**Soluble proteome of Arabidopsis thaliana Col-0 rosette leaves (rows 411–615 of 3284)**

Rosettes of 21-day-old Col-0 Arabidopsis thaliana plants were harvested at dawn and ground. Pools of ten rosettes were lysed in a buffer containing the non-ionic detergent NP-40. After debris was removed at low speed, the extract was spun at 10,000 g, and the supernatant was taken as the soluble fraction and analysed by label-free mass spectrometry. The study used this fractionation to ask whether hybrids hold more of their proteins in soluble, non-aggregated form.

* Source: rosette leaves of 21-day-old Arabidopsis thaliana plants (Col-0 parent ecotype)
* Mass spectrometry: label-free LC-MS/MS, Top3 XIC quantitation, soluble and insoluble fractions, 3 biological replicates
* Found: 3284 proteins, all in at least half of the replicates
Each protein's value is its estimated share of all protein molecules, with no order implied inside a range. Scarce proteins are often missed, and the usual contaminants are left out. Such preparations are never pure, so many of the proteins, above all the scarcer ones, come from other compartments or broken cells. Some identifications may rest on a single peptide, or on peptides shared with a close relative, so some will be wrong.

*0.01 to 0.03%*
symbol	name	annotated in
ABCG36	ABC transporter G family member 36	cell membrane and Golgi
ACO2	Aconitate hydratase 2, mitochondrial	mitochondrion
ACT7	Actin-7	cytoplasm and cytoskeleton
ADF3	Actin-depolymerizing factor 3	cytoplasm and cytoskeleton
ADK1	Adenosine kinase 1	
AKHSDH2	Bifunctional aspartokinase/homoserine dehydrogenase 2, chloroplastic	plastid and chloroplast
ALAAT1	Alanine aminotransferase 1, mitochondrial	mitochondrion
ALATS	Alanine--tRNA ligase	mitochondrion and cytoplasm
ALDH2B4	Aldehyde dehydrogenase family 2 member B4, mitochondrial	mitochondrion
ALDH2C4	Aldehyde dehydrogenase family 2 member C4	cytoplasm and cytosol
ALDH6B2	Methylmalonate-semialdehyde dehydrogenase [acylating], mitochondrial	mitochondrion
AMC4	Metacaspase-4	cytoplasm and cytosol
AMY3	Alpha-amylase 3, chloroplastic	plastid and chloroplast
APA1	Aspartic proteinase A1	vacuole
APM1	Aminopeptidase M1	membrane and microsome membrane
APS2	ATP sulfurylase 2	plastid and chloroplast
ARF1	ADP-ribosylation factor 1	Golgi and endosome
At1g07660	Histone H4	nucleus and chromosome
At1g09620	Leucine--tRNA ligase, cytoplasmic	cytoplasm and cytosol
At1g09640	Probable elongation factor 1-gamma 1	
At1g23190	Probable phosphoglucomutase, cytoplasmic 1	cytoplasm
At1g29880	Glycine--tRNA ligase, mitochondrial 1	mitochondrion and cytoplasm
At1g30230	Elongation factor 1-delta 1	
At1g56190	Phosphoglycerate kinase 2, chloroplastic	plastid and chloroplast
At2g19940	Probable N-acetyl-gamma-glutamyl-phosphate reductase, chloroplastic	plastid and chloroplast
At3g11710	Lysine--tRNA ligase, cytoplasmic	cytoplasm and cytosol
At3g13930	Dihydrolipoyllysine-residue acetyltransferase component 2 of pyruvate dehydrogenase complex, mitochondrial	mitochondrion
At3g28270	UPF0496 protein At3g28270	membrane
At3g61260	Uncharacterized protein At3g61260	cell membrane
At3g62120	Proline--tRNA ligase, cytoplasmic	cytoplasm and cytosol
At4g10480	Nascent polypeptide-associated complex subunit alpha-like protein 4	
At4g22670	FAM10 family protein At4g22670	
At5g06290	2-Cys peroxiredoxin BAS1-like, chloroplastic	plastid and chloroplast
At5g07340	Calnexin homolog 2	endoplasmic reticulum
At5g13450	ATP synthase subunit O, mitochondrial	mitochondrion
At5g19370	Rhodanese-like/PpiC domain-containing protein 12, chloroplastic	plastid and chloroplast
At5g26710	Glutamate--tRNA ligase, cytoplasmic	cytoplasm and cytosol
At5g27470	Serine--tRNA ligase, cytoplasmic	cytoplasm and cytosol
At5g39570	Uncharacterized protein At5g39570	
At5g52840	Probable NADH dehydrogenase [ubiquinone] 1 alpha subcomplex subunit 5, mitochondrial	mitochondrion
At5g64030	Probable methyltransferase PMT26	Golgi
ATS1	Glycerol-3-phosphate acyltransferase, chloroplastic	plastid and chloroplast
BAM3	Beta-amylase 3, chloroplastic	plastid and chloroplast
BTR1	Protein BTR1	cytoplasm
CBSX2	CBS domain-containing protein CBSX2, chloroplastic	plastid and chloroplast
CCH	Copper transport protein CCH	
CCT1	T-complex protein 1 subunit alpha	cytoplasm
CCT2	T-complex protein 1 subunit beta	cytoplasm
CCT3	T-complex protein 1 subunit gamma	cytoplasm
CCT4	T-complex protein 1 subunit delta	cytoplasm
CCT8	T-complex protein 1 subunit theta	cytoplasm
CHLD	Magnesium-chelatase subunit ChlD, chloroplastic	plastid and chloroplast
CLPP3	ATP-dependent Clp protease proteolytic subunit 3, chloroplastic	plastid and chloroplast
CLPR1	ATP-dependent Clp protease proteolytic subunit-related protein 1, chloroplastic	plastid and chloroplast
CLPR2	ATP-dependent Clp protease proteolytic subunit-related protein 2, chloroplastic	plastid and chloroplast
CLPR3	ATP-dependent Clp protease proteolytic subunit-related protein 3, chloroplastic	plastid and chloroplast
CLPR4	ATP-dependent Clp protease proteolytic subunit-related protein 4, chloroplastic	plastid and chloroplast
CLPT1	ATP-dependent Clp protease ATP-binding subunit CLPT1, chloroplastic	plastid and chloroplast
CLPT2	ATP-dependent Clp protease ATP-binding subunit CLPT2, chloroplastic	plastid and chloroplast
COR15A	Protein COLD-REGULATED 15A, chloroplastic	plastid and chloroplast
CPN10	10 kDa chaperonin, mitochondrial	mitochondrion
CPN60	Chaperonin CPN60, mitochondrial	mitochondrion
CRT1	Calreticulin-1	endoplasmic reticulum
CSD1	Superoxide dismutase [Cu-Zn] 1	cytoplasm and cytosol
CSY4	Citrate synthase 4, mitochondrial	mitochondrion
CURT1B	Protein CURVATURE THYLAKOID 1B, chloroplastic	plastid and chloroplast
CYP18-3	Peptidyl-prolyl cis-trans isomerase CYP18-3	cytoplasm
CYS1	Cysteine proteinase inhibitor 1	
CYTB5-E	Cytochrome b5 isoform E	cell membrane and endoplasmic reticulum
DAP	LL-diaminopimelate aminotransferase, chloroplastic	plastid and chloroplast
DEGP5	Protease Do-like 5, chloroplastic	plastid and chloroplast
DHS2	Phospho-2-dehydro-3-deoxyheptonate aldolase 2, chloroplastic	plastid and chloroplast
DPE2	4-alpha-glucanotransferase DPE2	cytoplasm and cytosol
DRP1A	Phragmoplastin DRP1A	cytoplasm and cytoskeleton
DTX52	Protein DETOXIFICATION 52	late endosome membrane
E1 ALPHA	Pyruvate dehydrogenase E1 component subunit alpha-1, mitochondrial	mitochondrion
EIF(ISO)4G1	Eukaryotic translation initiation factor isoform 4G-1	
EMB1144	Chorismate synthase, chloroplastic	plastid and chloroplast
EMB2360	Glutathione reductase, chloroplastic	plastid and chloroplast
FBA3	Fructose-bisphosphate aldolase 3, chloroplastic	plastid and chloroplast
FKBP16-3	Peptidyl-prolyl cis-trans isomerase FKBP16-3, chloroplastic	plastid and chloroplast
FKBP16-4	Peptidyl-prolyl cis-trans isomerase FKBP16-4, chloroplastic	plastid and chloroplast
FKBP62	Peptidyl-prolyl cis-trans isomerase FKBP62	cytoplasm and nucleus
FLU	Protein FLUORESCENT IN BLUE LIGHT, chloroplastic	plastid and chloroplast
FTRC	Ferredoxin-thioredoxin reductase catalytic chain, chloroplastic	plastid and chloroplast
FTSH5	ATP-dependent zinc metalloprotease FTSH 5, chloroplastic	plastid and chloroplast
GDPDL1	Glycerophosphodiester phosphodiesterase GDPDL1	cell membrane
GEP	Probable glutamyl endopeptidase, chloroplastic	plastid and chloroplast
GLB1	Nitrogen regulatory protein P-II homolog	plastid and chloroplast
GLT1	Glutamate synthase 1 [NADH], chloroplastic	plastid and chloroplast
GPX6	Probable phospholipid hydroperoxide glutathione peroxidase 6, mitochondrial	mitochondrion
GRF4	14-3-3-like protein GF14 phi	nucleus and cytoplasm
GRF5	14-3-3-like protein GF14 upsilon	cytoplasm and nucleus
GSL-OH	Probable 2-oxoacid dependent dioxygenase	
GSTF10	Glutathione S-transferase F10	cytoplasm and cytosol
GSTL3	Glutathione S-transferase L3	cytoplasm and cytosol
GSTU5	Glutathione S-transferase U5	cytoplasm and cytosol
HCF101	Fe-S cluster assembly factor HCF101, chloroplastic	plastid and chloroplast
HCF136	Photosystem II stability/assembly factor HCF136, chloroplastic	plastid and chloroplast
HEME1	Uroporphyrinogen decarboxylase 1, chloroplastic	plastid and chloroplast
HHL1	Protein HHL1, chloroplastic	plastid and chloroplast
HIRD11	Dehydrin HIRD11	cytoplasm and nucleus
HISN1A	ATP phosphoribosyltransferase 1, chloroplastic	plastid and chloroplast
HOL1	Thiocyanate methyltransferase 1	
HPR2	Glyoxylate/hydroxypyruvate reductase A HPR2	cytoplasm
HSBP	Heat shock factor-binding protein	nucleus and cytoplasm
IMDH1	3-isopropylmalate dehydrogenase 1, chloroplastic	plastid and chloroplast
IMPL1	Phosphatase IMPL1, chloroplastic	plastid and chloroplast
MLP328	MLP-like protein 328	
MPPalpha1	Probable mitochondrial-processing peptidase subunit alpha-1, mitochondrial	mitochondrion
MS2	5-methyltetrahydropteroyltriglutamate--homocysteine methyltransferase 2	cytoplasm and cytosol
MSR4	Peptide methionine sulfoxide reductase A4, chloroplastic	plastid and chloroplast
MSRB2	Peptide methionine sulfoxide reductase B2, chloroplastic	plastid and chloroplast
MTHFR2	Methylenetetrahydrofolate reductase (NADH) 2	
NAA15	N-terminal acetyltransferase A complex auxiliary subunit NAA15	
NDPK2	Nucleoside diphosphate kinase II, chloroplastic	plastid and chloroplast
NIA2	Nitrate reductase [NADH] 2	
NRS/ER	Bifunctional dTDP-4-dehydrorhamnose 3,5-epimerase/dTDP-4-dehydrorhamnose reductase	
NTF2B	Nuclear transport factor 2B	cytoplasm and nucleus
OHP2	Light-harvesting complex-like protein OHP2, chloroplastic	plastid and chloroplast
OVA6	Proline--tRNA ligase, chloroplastic/mitochondrial	plastid and chloroplast
PAB2	Polyadenylate-binding protein 2	cytoplasm and nucleus
PAB8	Polyadenylate-binding protein 8	cytoplasm and nucleus
PBF1	Proteasome subunit beta type-1	cytoplasm and nucleus
PDIL1-4	Protein disulfide isomerase-like 1-4	endoplasmic reticulum and Golgi
PDX13	Pyridoxal 5'-phosphate synthase subunit PDX1.3	cytoplasm and cell membrane
PED1	3-ketoacyl-CoA thiolase 2, peroxisomal	peroxisome and glyoxysome
PER34	Peroxidase 34	secreted and vacuole
PGI1	Glucose-6-phosphate isomerase 1, chloroplastic	plastid and chloroplast
PHS1	Alpha-glucan phosphorylase 1	plastid and chloroplast
PMM	Phosphomannomutase	cytoplasm
POP2	Gamma-aminobutyrate transaminase POP2, mitochondrial	mitochondrion
PP2AA3	Serine/threonine-protein phosphatase 2A 65 kDa regulatory subunit A gamma isoform	cytoplasm and cytosol
PPD5	PsbP domain-containing protein 5, chloroplastic	plastid and chloroplast
PPD6	PsbP domain-containing protein 6, chloroplastic	plastid and chloroplast
PRXIIB	Peroxiredoxin-2B	cytoplasm
PRXIIF	Peroxiredoxin-2F, mitochondrial	mitochondrion
PSAE2	Photosystem I reaction center subunit IV B, chloroplastic	plastid and chloroplast
PSRP5	Large ribosomal subunit protein cL37	plastid and chloroplast
PSRP6	Large ribosomal subunit protein cL38	plastid and chloroplast
RAF1.2	Rubisco accumulation factor 1.2, chloroplastic	plastid and chloroplast
RD29A	Low-temperature-induced 78 kDa protein	cytoplasm
RP1	Pyruvate, phosphate dikinase regulatory protein 1, chloroplastic	plastid and chloroplast
RPL10AB	Large ribosomal subunit protein uL1y	
RPL11B	Large ribosomal subunit protein uL5y/uL5x/uL5w	nucleus and cytoplasm
RPL13AA	Large ribosomal subunit protein uL13z	
RPL17	Large ribosomal subunit protein bL17c	plastid and chloroplast
RPL18B	Large ribosomal subunit protein eL18y	cytoplasm
rpl20	Large ribosomal subunit protein bL20c	plastid and chloroplast
RPL22C	Large ribosomal subunit protein eL22y	
RPL26A	Large ribosomal subunit protein uL24z	
RPL27C	Large ribosomal subunit protein eL27x	
RPL38A	Large ribosomal subunit protein eL38z/eL38y	
RPL6A	Large ribosomal subunit protein eL6z	
RPL8A	Large ribosomal subunit protein uL2z	cytoplasm
RPL9B	Large ribosomal subunit protein uL6z/uL6y	
RPN1A	26S proteasome non-ATPase regulatory subunit 2 homolog A	nucleus and cytoplasm
RPN2	Dolichyl-diphosphooligosaccharide--protein glycosyltransferase subunit 2	endoplasmic reticulum
RPN6	26S proteasome non-ATPase regulatory subunit 11 homolog	
RPS10B	Small ribosomal subunit protein eS10y	cytoplasm
rps12-A	Small ribosomal subunit protein uS12cz/uS12cy	plastid and chloroplast
RPS12A	Small ribosomal subunit protein eS12z	
RPS14A	Small ribosomal subunit protein uS11z	cytoplasm
rps15	Small ribosomal subunit protein uS15c	plastid and chloroplast
rps19	Small ribosomal subunit protein uS19c	plastid and chloroplast
RPS19C	Small ribosomal subunit protein eS19x	
RPS28A	Small ribosomal subunit protein eS28z/eS28y	
RPS2A	Small ribosomal subunit protein uS5z	
RPS30A	Small ribosomal subunit protein eS30z/eS30y/eS30x	
RPS31	Small ribosomal subunit protein bTHXc	plastid and chloroplast
RPS6	Small ribosomal subunit protein bS6c	plastid and chloroplast
RPT2B	26S proteasome regulatory subunit 4 homolog B	cytoplasm and nucleus
RPT3	26S proteasome regulatory subunit 6B homolog	cytoplasm and nucleus
RPT5A	26S proteasome regulatory subunit 6A homolog A	cytoplasm and nucleus
SAM1	S-adenosylmethionine synthase 1	cytoplasm
SAM2	S-adenosylmethionine synthase 2	cytoplasm
SBT1.4	Subtilisin-like protease SBT1.4	secreted
SDH	Sorbitol dehydrogenase	mitochondrion and cell membrane
SECA1	Protein translocase subunit SECA1, chloroplastic	plastid and chloroplast
SFGH	S-formylglutathione hydrolase	
SOQ1	Protein SUPPRESSOR OF QUENCHING 1, chloroplastic	plastid and chloroplast
SOX	Sulfite oxidase	peroxisome
SS1	Starch synthase 1, chloroplastic/amyloplastic	plastid and chloroplast
STR9	Rhodanese-like domain-containing protein 9, chloroplastic	plastid and chloroplast
SUR1	S-alkyl-thiohydroximate lyase SUR1	
SVR3	Putative elongation factor TypA-like SVR3, chloroplastic	plastid and chloroplast
THRRS	Threonine--tRNA ligase, mitochondrial 1	mitochondrion and cytoplasm
TIF3C1	Eukaryotic translation initiation factor 3 subunit C	cytoplasm
TIF3E1	Eukaryotic translation initiation factor 3 subunit E	cytoplasm and nucleus
TIF3I1	Eukaryotic translation initiation factor 3 subunit I	cytoplasm
TOC159	Translocase of chloroplast 159, chloroplastic	plastid and chloroplast
TPP2	Tripeptidyl-peptidase 2	
TPT	Triose phosphate/phosphate translocator TPT, chloroplastic	plastid and chloroplast
TS1	Threonine synthase 1, chloroplastic	plastid and chloroplast
TSN1	Ribonuclease TUDOR 1	cytoplasm and cytoplasmic granule
TSN2	Ribonuclease TUDOR 2	cytoplasm and perinuclear region
TUBB4	Tubulin beta-4 chain	cytoplasm and cytoskeleton
UGP1	UTP--glucose-1-phosphate uridylyltransferase 1	cytoplasm
UMK3	UMP-CMP kinase 3	cytoplasm and nucleus
UPP	Uracil phosphoribosyltransferase, chloroplastic	plastid and chloroplast
VDAC2	Mitochondrial outer membrane protein porin 2	mitochondrion
VHA-D	V-type proton ATPase subunit D	vacuole
VIPP1	Membrane-associated protein VIPP1, chloroplastic	plastid and chloroplast
VTE3	2-methyl-6-phytyl-1,4-hydroquinone methyltransferase, chloroplastic	plastid and chloroplast
XTH4	Xyloglucan endotransglucosylase/hydrolase protein 4	secreted and cell wall